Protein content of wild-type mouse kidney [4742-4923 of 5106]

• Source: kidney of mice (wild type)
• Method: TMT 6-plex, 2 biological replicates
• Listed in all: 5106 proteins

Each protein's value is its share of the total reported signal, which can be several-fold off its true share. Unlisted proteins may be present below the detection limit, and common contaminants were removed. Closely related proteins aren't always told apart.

{"rank": 4742, "symbol": "Cfap251", "accession": "E9Q743", "abundance (ppm)": 1.5}
{"rank": 4743, "symbol": "Exog", "accession": "Q8C163", "abundance (ppm)": 1.5}
{"rank": 4744, "symbol": "Mettl15", "accession": "Q9DCL4", "abundance (ppm)": 1.5}
{"rank": 4745, "symbol": "Senp6", "accession": "Q6P7W0", "abundance (ppm)": 1.4}
{"rank": 4746, "symbol": "Focad", "accession": "A2AKG8", "abundance (ppm)": 1.4}
{"rank": 4747, "symbol": "Eno3", "accession": "P21550", "abundance (ppm)": 1.4}
{"rank": 4748, "symbol": "Ccdc117", "accession": "Q6PB51", "abundance (ppm)": 1.4}
{"rank": 4749, "symbol": "Rprd2", "accession": "Q6NXI6", "abundance (ppm)": 1.4}
{"rank": 4750, "symbol": "Sike1", "accession": "Q9CPR7", "abundance (ppm)": 1.4}
{"rank": 4751, "symbol": "Ccdc28b", "accession": "Q8CEG5", "abundance (ppm)": 1.4}
{"rank": 4752, "symbol": "Znf22", "accession": "Q9ERU3", "abundance (ppm)": 1.4}
{"rank": 4753, "symbol": "Tbck", "accession": "Q8BM85", "abundance (ppm)": 1.4}
{"rank": 4754, "symbol": "Mcts2", "accession": "Q9CQ21", "abundance (ppm)": 1.4}
{"rank": 4755, "symbol": "Gsdmd", "accession": "Q9D8T2", "abundance (ppm)": 1.4}
{"rank": 4756, "symbol": "Ptprs", "accession": "B0V2N1", "abundance (ppm)": 1.4}
{"rank": 4757, "symbol": "Parvg", "accession": "Q9ERD8", "abundance (ppm)": 1.4}
{"rank": 4758, "symbol": "Fbxo21", "accession": "Q8VDH1", "abundance (ppm)": 1.4}
{"rank": 4759, "symbol": "Tmem115", "accession": "Q9WUH1", "abundance (ppm)": 1.4}
{"rank": 4760, "symbol": "Zmym2", "accession": "Q9CU65", "abundance (ppm)": 1.4}
{"rank": 4761, "symbol": "Otud4", "accession": "B2RRE7", "abundance (ppm)": 1.4}
{"rank": 4762, "symbol": "Leng8", "accession": "Q8CBY3", "abundance (ppm)": 1.4}
{"rank": 4763, "symbol": "Polr1c", "accession": "P52432", "abundance (ppm)": 1.3}
{"rank": 4764, "symbol": "Mbnl3", "accession": "Q8R003", "abundance (ppm)": 1.3}
{"rank": 4765, "symbol": "Kansl1", "accession": "Q80TG1", "abundance (ppm)": 1.3}
{"rank": 4766, "symbol": "Sgk1", "accession": "Q9WVC6", "abundance (ppm)": 1.3}
{"rank": 4767, "symbol": "Tmem87b", "accession": "Q8BKU8", "abundance (ppm)": 1.3}
{"rank": 4768, "symbol": "Prkd3", "accession": "Q8K1Y2", "abundance (ppm)": 1.3}
{"rank": 4769, "symbol": "Pum3", "accession": "Q8BKS9", "abundance (ppm)": 1.3}
{"rank": 4770, "symbol": "Kif1b", "accession": "Q60575", "abundance (ppm)": 1.3}
{"rank": 4771, "symbol": "Ube2e2", "accession": "Q91W82", "abundance (ppm)": 1.3}
{"rank": 4772, "symbol": "Ttc19", "accession": "Q8CC21", "abundance (ppm)": 1.3}
{"rank": 4773, "symbol": "Tbc1d7", "accession": "Q9D0K0", "abundance (ppm)": 1.3}
{"rank": 4774, "symbol": "Otud7b", "accession": "B2RUR8", "abundance (ppm)": 1.3}
{"rank": 4775, "symbol": "Cdc123", "accession": "Q8CII2", "abundance (ppm)": 1.3}
{"rank": 4776, "symbol": "Nebl", "accession": "Q9DC07", "abundance (ppm)": 1.3}
{"rank": 4777, "symbol": "Lrch2", "accession": "Q3UMG5", "abundance (ppm)": 1.3}
{"rank": 4778, "symbol": "Ncapd2", "accession": "Q8K2Z4", "abundance (ppm)": 1.3}
{"rank": 4779, "symbol": "Atp9b", "accession": "P98195", "abundance (ppm)": 1.3}
{"rank": 4780, "symbol": "Dnah5", "accession": "Q8VHE6", "abundance (ppm)": 1.3}
{"rank": 4781, "symbol": "Dhx58", "accession": "Q99J87", "abundance (ppm)": 1.3}
{"rank": 4782, "symbol": "Sfswap", "accession": "Q3USH5", "abundance (ppm)": 1.3}
{"rank": 4783, "symbol": "Gk", "accession": "Q64516", "abundance (ppm)": 1.3}
{"rank": 4784, "symbol": "Cdc42bpg", "accession": "Q80UW5", "abundance (ppm)": 1.2}
{"rank": 4785, "symbol": "Rcsd1", "accession": "Q3UZA1", "abundance (ppm)": 1.2}
{"rank": 4786, "symbol": "Psip1", "accession": "Q99JF8", "abundance (ppm)": 1.2}
{"rank": 4787, "symbol": "Clcn7", "accession": "O70496", "abundance (ppm)": 1.2}
{"rank": 4788, "symbol": "Prkca", "accession": "P20444", "abundance (ppm)": 1.2}
{"rank": 4789, "symbol": "Unk", "accession": "Q8BL48", "abundance (ppm)": 1.2}
{"rank": 4790, "symbol": "Hk2", "accession": "O08528", "abundance (ppm)": 1.2}
{"rank": 4791, "symbol": "Ddx25", "accession": "Q9QY15", "abundance (ppm)": 1.2}
{"rank": 4792, "symbol": "Nectin2", "accession": "P32507", "abundance (ppm)": 1.2}
{"rank": 4793, "symbol": "Smg8", "accession": "Q8VE18", "abundance (ppm)": 1.2}
{"rank": 4794, "symbol": "Mecom", "accession": "P14404", "abundance (ppm)": 1.2}
{"rank": 4795, "symbol": "Ddx52", "accession": "Q8K301", "abundance (ppm)": 1.2}
{"rank": 4796, "symbol": "Agap1", "accession": "Q8BXK8", "abundance (ppm)": 1.2}
{"rank": 4797, "symbol": "Adat1", "accession": "Q9JHI2", "abundance (ppm)": 1.2}
{"rank": 4798, "symbol": "Cfap410", "accession": "Q8C6G1", "abundance (ppm)": 1.2}
{"rank": 4799, "symbol": "Arhgef6", "accession": "Q8K4I3", "abundance (ppm)": 1.2}
{"rank": 4800, "symbol": "Tm7sf3", "accession": "Q9CRG1", "abundance (ppm)": 1.2}
{"rank": 4801, "symbol": "R3hcc1", "accession": "Q8BSI6", "abundance (ppm)": 1.2}
{"rank": 4802, "symbol": "Gpc6", "accession": "Q9R087", "abundance (ppm)": 1.2}
{"rank": 4803, "symbol": "Ftsj3", "accession": "Q9DBE9", "abundance (ppm)": 1.2}
{"rank": 4804, "symbol": "Znf622", "accession": "Q91VY9", "abundance (ppm)": 1.2}
{"rank": 4805, "symbol": "Brat1", "accession": "Q8C3R1", "abundance (ppm)": 1.2}
{"rank": 4806, "symbol": "Dph6", "accession": "Q9CQ28", "abundance (ppm)": 1.2}
{"rank": 4807, "symbol": "Tfcp2l1", "accession": "Q3UNW5", "abundance (ppm)": 1.2}
{"rank": 4808, "symbol": "Fiz1", "accession": "Q9WTJ4", "abundance (ppm)": 1.2}
{"rank": 4809, "symbol": "Robo2", "accession": "Q7TPD3", "abundance (ppm)": 1.2}
{"rank": 4810, "symbol": "Kbtbd11", "accession": "Q8BNW9", "abundance (ppm)": 1.2}
{"rank": 4811, "symbol": "Art3", "accession": "Q8R2G4", "abundance (ppm)": 1.2}
{"rank": 4812, "symbol": "Nde1", "accession": "Q9CZA6", "abundance (ppm)": 1.1}
{"rank": 4813, "symbol": "Lhpp", "accession": "Q9D7I5", "abundance (ppm)": 1.1}
{"rank": 4814, "symbol": "Sema7a", "accession": "Q9QUR8", "abundance (ppm)": 1.1}
{"rank": 4815, "symbol": "Atp13a3", "accession": "Q5XF89", "abundance (ppm)": 1.1}
{"rank": 4816, "symbol": "Tbc1d2b", "accession": "Q3U0J8", "abundance (ppm)": 1.1}
{"rank": 4817, "symbol": "Dnah1", "accession": "E9Q8T7", "abundance (ppm)": 1.1}
{"rank": 4818, "symbol": "Tubgcp6", "accession": "G5E8P0", "abundance (ppm)": 1.1}
{"rank": 4819, "symbol": "Fzd1", "accession": "O70421", "abundance (ppm)": 1.1}
{"rank": 4820, "symbol": "Atrn", "accession": "Q9WU60", "abundance (ppm)": 1.1}
{"rank": 4821, "symbol": "Myd88", "accession": "P22366", "abundance (ppm)": 1.1}
{"rank": 4822, "symbol": "Cog3", "accession": "Q8CI04", "abundance (ppm)": 1.1}
{"rank": 4823, "symbol": "H2ac12", "accession": "Q8CGP6", "abundance (ppm)": 1.1}
{"rank": 4824, "symbol": "Lrch1", "accession": "P62046", "abundance (ppm)": 1.1}
{"rank": 4825, "symbol": "Mepce", "accession": "Q8K3A9", "abundance (ppm)": 1.1}
{"rank": 4826, "symbol": "Mtrf1l", "accession": "Q8BJU9", "abundance (ppm)": 1.1}
{"rank": 4827, "symbol": "Mtus1", "accession": "Q5HZI1", "abundance (ppm)": 1.1}
{"rank": 4828, "symbol": "Crybg3", "accession": "Q80W49", "abundance (ppm)": 1.1}
{"rank": 4829, "symbol": "Tbl3", "accession": "Q8C4J7", "abundance (ppm)": 1.1}
{"rank": 4830, "symbol": "Hspa4l", "accession": "P48722", "abundance (ppm)": 1.1}
{"rank": 4831, "symbol": "Uhrf2", "accession": "Q7TMI3", "abundance (ppm)": 1.1}
{"rank": 4832, "symbol": "Tmem87a", "accession": "Q8BXN9", "abundance (ppm)": 1.1}
{"rank": 4833, "symbol": "Osbpl5", "accession": "Q9ER64", "abundance (ppm)": 1.1}
{"rank": 4834, "symbol": "Kctd1", "accession": "Q5M956", "abundance (ppm)": 1.1}
{"rank": 4835, "symbol": "Arfgef3", "accession": "Q3UGY8", "abundance (ppm)": 1.1}
{"rank": 4836, "symbol": "Exosc8", "accession": "Q9D753", "abundance (ppm)": 1.1}
{"rank": 4837, "symbol": "Cadm1", "accession": "Q8R5M8", "abundance (ppm)": 1.1}
{"rank": 4838, "symbol": "Ptpn21", "accession": "Q62136", "abundance (ppm)": 1.1}
{"rank": 4839, "symbol": "Rmdn2", "accession": "Q8BSE0", "abundance (ppm)": 1.1}
{"rank": 4840, "symbol": "Tbc1d22a", "accession": "Q8R5A6", "abundance (ppm)": 1}
{"rank": 4841, "symbol": "Rngtt", "accession": "O55236", "abundance (ppm)": 1}
{"rank": 4842, "symbol": "Uqcr11", "accession": "Q9CPX8", "abundance (ppm)": 1}
{"rank": 4843, "symbol": "Polg2", "accession": "Q9QZM2", "abundance (ppm)": 1}
{"rank": 4844, "symbol": "Sh3kbp1", "accession": "Q8R550", "abundance (ppm)": 1}
{"rank": 4845, "symbol": "Dicer1", "accession": "Q8R418", "abundance (ppm)": 1}
{"rank": 4846, "symbol": "Gnas", "accession": "Q6R0H7", "abundance (ppm)": 1}
{"rank": 4847, "symbol": "Slc43a3", "accession": "A2AVZ9", "abundance (ppm)": 1}
{"rank": 4848, "symbol": "Trim21", "accession": "Q62191", "abundance (ppm)": 1}
{"rank": 4849, "symbol": "Mrps18a", "accession": "Q99N85", "abundance (ppm)": 1}
{"rank": 4850, "symbol": "Fry", "accession": "E9Q8I9", "abundance (ppm)": 1}
{"rank": 4851, "symbol": "Fbln2", "accession": "P37889", "abundance (ppm)": 1}
{"rank": 4852, "symbol": "Cd14", "accession": "P10810", "abundance (ppm)": 1}
{"rank": 4853, "symbol": "Rgs10", "accession": "Q9CQE5", "abundance (ppm)": 1}
{"rank": 4854, "symbol": "S100a14", "accession": "Q9D2Q8", "abundance (ppm)": 0.99}
{"rank": 4855, "symbol": "Lmod1", "accession": "Q8BVA4", "abundance (ppm)": 0.98}
{"rank": 4856, "symbol": "Tmco6", "accession": "Q8BQX5", "abundance (ppm)": 0.98}
{"rank": 4857, "symbol": "Gprc5c", "accession": "Q8K3J9", "abundance (ppm)": 0.98}
{"rank": 4858, "symbol": "Ccnh", "accession": "Q61458", "abundance (ppm)": 0.97}
{"rank": 4859, "symbol": "Alkbh5", "accession": "Q3TSG4", "abundance (ppm)": 0.97}
{"rank": 4860, "symbol": "Ehmt2", "accession": "Q9Z148", "abundance (ppm)": 0.97}
{"rank": 4861, "symbol": "Ubac1", "accession": "Q8VDI7", "abundance (ppm)": 0.97}
{"rank": 4862, "symbol": "Mphosph8", "accession": "Q3TYA6", "abundance (ppm)": 0.96}
{"rank": 4863, "symbol": "Azi2", "accession": "Q9QYP6", "abundance (ppm)": 0.96}
{"rank": 4864, "symbol": "Plekhm1", "accession": "Q7TSI1", "abundance (ppm)": 0.95}
{"rank": 4865, "symbol": "Terf2ip", "accession": "Q91VL8", "abundance (ppm)": 0.95}
{"rank": 4866, "symbol": "Txndc11", "accession": "Q8K2W3", "abundance (ppm)": 0.95}
{"rank": 4867, "symbol": "Lrrc75a", "accession": "Q7TSF4", "abundance (ppm)": 0.94}
{"rank": 4868, "symbol": "Calcrl", "accession": "Q9R1W5", "abundance (ppm)": 0.94}
{"rank": 4869, "symbol": "Fa2h", "accession": "Q5MPP0", "abundance (ppm)": 0.94}
{"rank": 4870, "symbol": "Mblac1", "accession": "Q8BWY4", "abundance (ppm)": 0.93}
{"rank": 4871, "symbol": "Strn4", "accession": "P58404", "abundance (ppm)": 0.93}
{"rank": 4872, "symbol": "Gnmt", "accession": "Q9QXF8", "abundance (ppm)": 0.93}
{"rank": 4873, "symbol": "Lmtk2", "accession": "Q3TYD6", "abundance (ppm)": 0.91}
{"rank": 4874, "symbol": "Tnpo2", "accession": "Q99LG2", "abundance (ppm)": 0.9}
{"rank": 4875, "symbol": "Rfc1", "accession": "P35601", "abundance (ppm)": 0.89}
{"rank": 4876, "symbol": "Gtpbp2", "accession": "Q3UJK4", "abundance (ppm)": 0.88}
{"rank": 4877, "symbol": "Slc11a2", "accession": "P49282", "abundance (ppm)": 0.87}
{"rank": 4878, "symbol": "Sigmar1", "accession": "O55242", "abundance (ppm)": 0.87}
{"rank": 4879, "symbol": "Rab3il1", "accession": "Q8VDV3", "abundance (ppm)": 0.86}
{"rank": 4880, "symbol": "Dxo", "accession": "O70348", "abundance (ppm)": 0.86}
{"rank": 4881, "symbol": "Bcl10", "accession": "Q9Z0H7", "abundance (ppm)": 0.86}
{"rank": 4882, "symbol": "Serpina3c", "accession": "P29621", "abundance (ppm)": 0.85}
{"rank": 4883, "symbol": "Taf6", "accession": "Q62311", "abundance (ppm)": 0.85}
{"rank": 4884, "symbol": "Fam76a", "accession": "Q922G2", "abundance (ppm)": 0.85}
{"rank": 4885, "symbol": "Kdm1b", "accession": "Q8CIG3", "abundance (ppm)": 0.85}
{"rank": 4886, "symbol": "Lamc3", "accession": "Q9R0B6", "abundance (ppm)": 0.83}
{"rank": 4887, "symbol": "Rab20", "accession": "P35295", "abundance (ppm)": 0.82}
{"rank": 4888, "symbol": "Tmem50b", "accession": "Q9D1X9", "abundance (ppm)": 0.82}
{"rank": 4889, "symbol": "Emg1", "accession": "O35130", "abundance (ppm)": 0.82}
{"rank": 4890, "symbol": "Ift74", "accession": "Q8BKE9", "abundance (ppm)": 0.82}
{"rank": 4891, "symbol": "Synpo", "accession": "Q8CC35", "abundance (ppm)": 0.81}
{"rank": 4892, "symbol": "Bag4", "accession": "Q8CI61", "abundance (ppm)": 0.8}
{"rank": 4893, "symbol": "Rcc1l", "accession": "Q9CYF5", "abundance (ppm)": 0.8}
{"rank": 4894, "symbol": "Cgrrf1", "accession": "Q8BMJ7", "abundance (ppm)": 0.8}
{"rank": 4895, "symbol": "Q80WR5", "accession": "Q80WR5", "abundance (ppm)": 0.8}
{"rank": 4896, "symbol": "Rhbdd1", "accession": "Q8BHC7", "abundance (ppm)": 0.79}
{"rank": 4897, "symbol": "Plec", "accession": "Q9QXS1", "abundance (ppm)": 0.79}
{"rank": 4898, "symbol": "Cand2", "accession": "Q6ZQ73", "abundance (ppm)": 0.79}
{"rank": 4899, "symbol": "Klc3", "accession": "Q91W40", "abundance (ppm)": 0.78}
{"rank": 4900, "symbol": "Antkmt", "accession": "Q501J2", "abundance (ppm)": 0.78}
{"rank": 4901, "symbol": "Micall1", "accession": "Q8BGT6", "abundance (ppm)": 0.78}
{"rank": 4902, "symbol": "Tgfbr1", "accession": "Q64729", "abundance (ppm)": 0.77}
{"rank": 4903, "symbol": "Sema6d", "accession": "Q76KF0", "abundance (ppm)": 0.77}
{"rank": 4904, "symbol": "Pllp", "accession": "Q9DCU2", "abundance (ppm)": 0.77}
{"rank": 4905, "symbol": "Rpf1", "accession": "Q7TND5", "abundance (ppm)": 0.77}
{"rank": 4906, "symbol": "Cep295", "accession": "Q8BQ48", "abundance (ppm)": 0.77}
{"rank": 4907, "symbol": "Tsc1", "accession": "Q9EP53", "abundance (ppm)": 0.76}
{"rank": 4908, "symbol": "Fra10ac1", "accession": "Q8BP78", "abundance (ppm)": 0.75}
{"rank": 4909, "symbol": "Pde1b", "accession": "Q01065", "abundance (ppm)": 0.75}
{"rank": 4910, "symbol": "Fchsd2", "accession": "Q3USJ8", "abundance (ppm)": 0.75}
{"rank": 4911, "symbol": "Derl2", "accession": "Q8BNI4", "abundance (ppm)": 0.73}
{"rank": 4912, "symbol": "Scai", "accession": "Q8C8N2", "abundance (ppm)": 0.73}
{"rank": 4913, "symbol": "Hdac11", "accession": "Q91WA3", "abundance (ppm)": 0.73}
{"rank": 4914, "symbol": "Ttc9c", "accession": "Q810A3", "abundance (ppm)": 0.73}
{"rank": 4915, "symbol": "S100a8", "accession": "P27005", "abundance (ppm)": 0.73}
{"rank": 4916, "symbol": "Wdr44", "accession": "Q6NVE8", "abundance (ppm)": 0.73}
{"rank": 4917, "symbol": "Plekhg5", "accession": "Q66T02", "abundance (ppm)": 0.72}
{"rank": 4918, "symbol": "Ppp1r16a", "accession": "Q923M0", "abundance (ppm)": 0.72}
{"rank": 4919, "symbol": "Rfx5", "accession": "Q9JL61", "abundance (ppm)": 0.71}
{"rank": 4920, "symbol": "Dapk3", "accession": "O54784", "abundance (ppm)": 0.71}
{"rank": 4921, "symbol": "Ctif", "accession": "Q6PEE2", "abundance (ppm)": 0.71}
{"rank": 4922, "symbol": "Igf2bp3", "accession": "Q9CPN8", "abundance (ppm)": 0.7}
{"rank": 4923, "symbol": "Med22", "accession": "Q62276", "abundance (ppm)": 0.7}